PPP1CB (Serine/threonine-protein phosphatase) in Macaca fascicularis

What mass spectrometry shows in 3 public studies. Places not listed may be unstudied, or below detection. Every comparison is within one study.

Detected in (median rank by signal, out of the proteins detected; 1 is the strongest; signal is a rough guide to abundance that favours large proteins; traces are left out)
- cerebral cortex: no. 1500 of 5300 (1 study)
- sperm: no. 890 of 1500 (1 study)
- spinal cord: no. 2000 of 5200 (1 study)

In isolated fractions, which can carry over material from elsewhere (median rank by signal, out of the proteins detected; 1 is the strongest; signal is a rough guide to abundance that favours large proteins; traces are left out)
- cerebral cortex, synaptosomes: no. 2000 of 7900 (1 study)